TG 52:3

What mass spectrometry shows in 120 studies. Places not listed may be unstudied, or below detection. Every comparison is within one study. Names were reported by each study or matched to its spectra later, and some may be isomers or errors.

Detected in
* blood plasma (Homo sapiens) [18 studies]
* liver (Mus musculus) [10 studies]
* blood plasma (Mus musculus) [8 studies]
* blood serum (Homo sapiens) [6 studies]
* feces (Homo sapiens) [5 studies]
* blood serum (Mus musculus) [3 studies]
* sciatic nerve (Mus musculus) [3 studies]
* blood plasma (Rattus norvegicus) [3 studies]
* breast cancer cell lines (Homo sapiens) [2 studies]
* kidney cancer cell lines (Homo sapiens) [2 studies]
* liver cancer cell lines (Homo sapiens) [2 studies]
* prostate cancer cell lines (Homo sapiens) [2 studies]
* stomach cancer cell lines (Homo sapiens) [2 studies]
* thyroid cancer cells (Homo sapiens) [2 studies]
* urinary tract cancer cells (Homo sapiens) [2 studies]
* urine (Homo sapiens) [2 studies]
* Huh-7 Lok cells (Homo sapiens) [2 studies]
* subcutaneous adipose tissue (Homo sapiens) [2 studies]
* liver (Homo sapiens) [2 studies]
* heart (Mus musculus) [2 studies]
* cecal contents (Mus musculus) [2 studies]
* peritoneal macrophages (Mus musculus) [2 studies]
* bone marrow-derived macrophages (Mus musculus) [2 studies]
* kidney (Mus musculus) [2 studies]
* retina (Mus musculus) [2 studies]
* skeletal muscle (Mus musculus) [2 studies]
* cerebral cortex (Mus musculus) [2 studies]
* liver (Rattus norvegicus) [2 studies]
* feces (microbial community with Homo sapiens) [2 studies]
* eggs (Aedes albopictus) [1 study]
* bulb (Allium sativum) [1 study]
* blood plasma (Bos taurus) [1 study]
* follicular fluid (Bos taurus) [1 study]
* ileum (Canis lupus familiaris) [1 study]
* blood plasma (Canis lupus familiaris) [1 study]
* head (Drosophila melanogaster) [1 study]
* autonomic ganglia cancer cell lines (Homo sapiens) [1 study]
* biliary tract cancer cell lines (Homo sapiens) [1 study]
* bone cancer cell lines (Homo sapiens) [1 study]
* central nervous system cancer cell lines (Homo sapiens) [1 study]
* endometrium cancer cell lines (Homo sapiens) [1 study]
* haematopoietic and lymphoid cancer cell lines (Homo sapiens) [1 study]
* large intestine cancer cell lines (Homo sapiens) [1 study]
* lung cancer cell lines (Homo sapiens) [1 study]
* esophagus cancer cell lines (Homo sapiens) [1 study]
* ovary cancer cell lines (Homo sapiens) [1 study]
* pancreas cancer cell lines (Homo sapiens) [1 study]
* pleura cancer cell lines (Homo sapiens) [1 study]
* salivary gland cancer cell lines (Homo sapiens) [1 study]
* skin cancer cell lines (Homo sapiens) [1 study]
* soft tissue cancer cell lines (Homo sapiens) [1 study]
* upper aerodigestive tract cancer cell lines (Homo sapiens) [1 study]
* MDA-MB-468 cells (Homo sapiens) [1 study]
* adipocytes (Homo sapiens) [1 study]
* bronchoalveolar lavage fluid (Homo sapiens) [1 study]
* Huh7 cells (Homo sapiens) [1 study]
* GSC 8-11 cells (Homo sapiens) [1 study]
* pancreatic cyst fluid (Homo sapiens) [1 study]
* skeletal muscle (Homo sapiens) [1 study]
* muscle (Homo sapiens) [1 study]
* cerebrospinal fluid (Homo sapiens) [1 study]
* AML cell lines (Homo sapiens) [1 study]
* B-cell ALL cell lines (Homo sapiens) [1 study]
* B-cell lymphoma cell lines (Homo sapiens) [1 study]
* CML cell lines (Homo sapiens) [1 study]
* Ewing sarcoma cell lines (Homo sapiens) [1 study]
* T-cell ALL cell lines (Homo sapiens) [1 study]
* T-cell lymphoma cell lines (Homo sapiens) [1 study]
* bile duct cancer cell lines (Homo sapiens) [1 study]
* chondrosarcoma cell lines (Homo sapiens) [1 study]
* colorectal cancer cell lines (Homo sapiens) [1 study]
* endometrial cancer cell lines (Homo sapiens) [1 study]
* esophageal cancer cell lines (Homo sapiens) [1 study]
* giant cell tumor cells (Homo sapiens) [1 study]
* glioma cells (Homo sapiens) [1 study]
* other leukemia cell lines (Homo sapiens) [1 study]
* NSCLC cell lines (Homo sapiens) [1 study]
* small cell lung cancer cells (Homo sapiens) [1 study]
* Burkitt lymphoma cell lines (Homo sapiens) [1 study]
* diffuse large B-cell lymphoma cell lines (Homo sapiens) [1 study]
* Hodgkin lymphoma cell lines (Homo sapiens) [1 study]
* medulloblastoma cell lines (Homo sapiens) [1 study]
* melanoma cell lines (Homo sapiens) [1 study]
* mesothelioma cell lines (Homo sapiens) [1 study]
* multiple myeloma cells (Homo sapiens) [1 study]
* neuroblastoma cell lines (Homo sapiens) [1 study]
* osteosarcoma cell lines (Homo sapiens) [1 study]
* ovarian cancer cell lines (Homo sapiens) [1 study]
* pancreatic cancer cell lines (Homo sapiens) [1 study]
* soft tissue sarcoma cells (Homo sapiens) [1 study]
* upper aerodigestive cancer cells (Homo sapiens) [1 study]
* K562 cells (Homo sapiens) [1 study]
* tongue (Homo sapiens) [1 study]
* BT-549 cells (Homo sapiens) [1 study]
* CD4+ T cells (Homo sapiens) [1 study]
* breast milk (Homo sapiens) [1 study]
* visceral adipose tissue (Homo sapiens) [1 study]
* jejunum lumen (Homo sapiens) [1 study]
* prostate (Homo sapiens) [1 study]
* 22Rv1 cells (Homo sapiens) [1 study]
* BE(2) cells (Homo sapiens) [1 study]
* CHLA-122 cells (Homo sapiens) [1 study]
* CHLA-15 cells (Homo sapiens) [1 study]
* hepatocytes (Homo sapiens) [1 study]
* HCT116 cells (Homo sapiens) [1 study]
* brain organoids (Homo sapiens) [1 study]
* intestinal lumen (Homo sapiens) [1 study]
* stool (Homo sapiens) [1 study]
* HEK293T cells (Homo sapiens) [1 study]
* thyroid (Homo sapiens) [1 study]
* aortic valve (Homo sapiens) [1 study]
* frontal cortex (Homo sapiens) [1 study]
* Hep3B cells (Homo sapiens) [1 study]
* A549 cells (Homo sapiens) [1 study]
* juvenile whole animal (Metacarcinus magister) [1 study]
* intestine (Mus musculus) [1 study]
* proximal small intestine (Mus musculus) [1 study]
* distal small intestine (Mus musculus) [1 study]
* dorsal root ganglion (Mus musculus) [1 study]
* macrophages (Mus musculus) [1 study]
* epididymal adipose tissue (Mus musculus) [1 study]
* cecum (Mus musculus) [1 study]
* cecum (Mus musculus with Bacteroides thetaiotaomicron) [1 study]
* lung airways (Mus musculus) [1 study]
* blood serum (Mus musculus with Toxoplasma gondii) [1 study]
* inguinal adipose tissue (Mus musculus) [1 study]
* perigonadal adipose tissue (Mus musculus) [1 study]
* heart ventricle (Mus musculus) [1 study]
* MC38 tumor (Mus musculus) [1 study]
* visceral adipose tissue (Mus musculus) [1 study]
* feces (Mus musculus) [1 study]
* CD4+ T cells (Mus musculus) [1 study]
* portal vein plasma (Mus musculus) [1 study]
* supraspinatus muscle (Rattus norvegicus) [1 study]
* distal colon (Rattus norvegicus) [1 study]
* colon (Rattus norvegicus) [1 study]
* intestinal neoplasm (Rattus norvegicus) [1 study]
* blood serum (Rattus norvegicus) [1 study]
* gastrocnemius muscle (Rattus norvegicus) [1 study]
* kidney (Rattus norvegicus) [1 study]
* lung (Rattus norvegicus) [1 study]
* fruit (Solanum lycopersicum) [1 study]

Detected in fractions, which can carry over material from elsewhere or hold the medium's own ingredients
* culture medium (Homo sapiens) [2 studies]
* corpus luteum, lipid droplets (Bos taurus) [1 study]
* blood plasma, HDL (Homo sapiens) [1 study]
* skeletal muscle, mitochondria (Homo sapiens) [1 study]
* frontal cortex, extracellular vesicles (Homo sapiens) [1 study]
* culture medium (Mus musculus) [1 study]
* kidney cortex, mitochondria (Rattus norvegicus) [1 study]
* cultured cells, culture medium (Veillonella parvula) [1 study]

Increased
* 20% FBS vs 10% FBS — human A549 lung adenocarcinoma cells — 1.7× (n=6)
* db/db diabetic vs db/m control — blood plasma of mice — 1.7× (n=5)
* streptozotocin-induced diabetes (16 weeks) vs non-diabetic vehicle — blood plasma of adult male FVB/NJ mice — 1.8× (n=6)
* PTEN and TP53 knockout vs wild type, both 1 month old — human iPSC-derived brain organoids — 1.8× (n=5)
* PTEN, TP53, CDKN2A and CDKN2B knockout vs wild type, both 1 month old — human iPSC-derived brain organoids — 2.2× (n=5)
* PTEN and TP53 knockout vs wild type, both 4 months old — human iPSC-derived brain organoids — 4.3× (n=5)
* PTEN, TP53, CDKN2A and CDKN2B knockout vs wild type, both 4 months old — human iPSC-derived brain organoids — 3.1× (n=5)
* hepatocyte-conditioned medium vs fresh medium — culture medium (glucose-free DMEM with 10 mM fructose and 10% dialyzed FBS) conditioned by primary hepatocytes from C57BL/6 mice vs fresh culture medium (glucose-free DMEM with 10 mM fructose and 10% dialyzed FBS) with no cells — 6.4× (n=3)
* high-fat diet vs control diet, at 16 weeks — dorsal root ganglia of male C57BL/6 mice — 2.6× (n=10)
* high-fat diet vs control diet, at 24 weeks — dorsal root ganglia of male C57BL/6 mice — 2.3× (n=10)
* vegan diet vs omnivore diet — stool of healthy adult volunteers — 2.3× (n=8)
* outer layer of 3D spheroid vs 2D monolayer — human HCT 116 colon carcinoma cells — 3.9× (n=4)
* neuronal human alpha-synuclein expression vs control — heads of adult Drosophila melanogaster — 1.5× (n=3)
* infarct region 3 h after ischemia/reperfusion vs sham control — left ventricle heart tissue of mice — 5.3× (n=6)
* border region 3 h after ischemia/reperfusion vs sham control — left ventricle heart tissue of mice — 3.7× (n=6)
* oleic acid (24 h) vs basal medium, in wild-type PNPLA3 cells — human Hep3B cells expressing wild-type PNPLA3 — 2× (n=12)
* oleic acid (24 h) vs basal medium, in PNPLA3(I148M) cells — human Hep3B cells expressing PNPLA3(I148M) — 2.3× (n=12)
* 1000 nM methotrexate (24 h) vs vehicle — human K562 cells — 1.7× (n=10)
* PFOA vs vehicle — liver of female humanized PPARa mice — 2.1× (n=6)
* PFOA vs vehicle — liver of male humanized PPARa mice — 4× (n=5)
* high fat diet vs low fat diet, both with vehicle — liver of adult male C57BL/6J mice — 1.7× (n=12)
* maternal high-fat diet vs maternal control diet, offspring on control diet — liver of adult male C57BL/6 mice — 4.8× (n=5)
* high-fat diet for mother and offspring vs control diet for both — liver of adult male C57BL/6 mice — 7.8× (n=4)

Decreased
* cirrhosis vs normal liver histology — blood plasma from adult patients undergoing surgery — 1.8× (n=20)
* alkylglycerol diet vs standard chow, in non-transgenic mice — blood plasma of 26-week-old female mice — 1.7× (n=11)
* diet reversal to 10% fat vs continued high-fat diet, at 24 weeks — dorsal root ganglia of male C57BL/6 mice — 2.3× (n=10)
* diet reversal to 10% fat vs continued high-fat diet, both with streptozotocin, at 24 weeks — dorsal root ganglia of male C57BL/6 mice — 1.9× (n=10)
* exclusive enteral nutrition diet vs omnivore diet — stool of healthy adult volunteers — 2.8× (n=10)
* alkylglycerol diet vs standard chow, in dilated cardiomyopathy — ventricles of 26-week-old female mice — 2.8× (n=7)
* alkylglycerol diet vs standard chow, in non-transgenic mice — ventricles of 26-week-old female mice — 2.7× (n=11)
* alkylglycerol diet vs standard chow, in dilated cardiomyopathy — ventricles of 26-week-old male mice — 2.7× (n=8)
* alkylglycerol diet vs standard chow, in non-transgenic mice — ventricles of 26-week-old male mice — 2× (n=7)
* macrophage Hif1a knockout vs wild type, maternal high-fat diet and control diet for offspring — liver of adult male C57BL/6 mice — 4.6× (n=5)
* TgLC (tamoxifen-induced LIF) vs TgL control, both fasted — liver of TgL and TgLC transgenic mice injected with tamoxifen — 1.6× (n=8)
* 30 days after rotator cuff tear vs before tear — left supraspinatus muscle of rats — 1.8× (n=5)
* 60 days after rotator cuff tear vs before tear — left supraspinatus muscle of rats — 1.7× (n=5)

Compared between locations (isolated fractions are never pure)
* bone marrow-derived macrophages vs resident peritoneal macrophages — Mus musculus — 4.2× lower (n=6)